Title: Cer 18:0;O2/21:0

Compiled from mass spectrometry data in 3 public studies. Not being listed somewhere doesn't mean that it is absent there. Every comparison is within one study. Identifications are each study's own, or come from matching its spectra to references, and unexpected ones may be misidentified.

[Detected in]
- skeletal muscle (Danio rerio); 1 study
- brain (Mesocricetus auratus); 1 study
- liver (Mus musculus); 1 study
- liver tumor (Mus musculus); 1 study

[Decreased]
- SART1 knockout liver tumors vs wild type liver, at 18 months — liver tumors of male Alb-Cre mice aged 18 months vs livers of male Alb-Cre mice aged 18 months — 3.4× (n=3)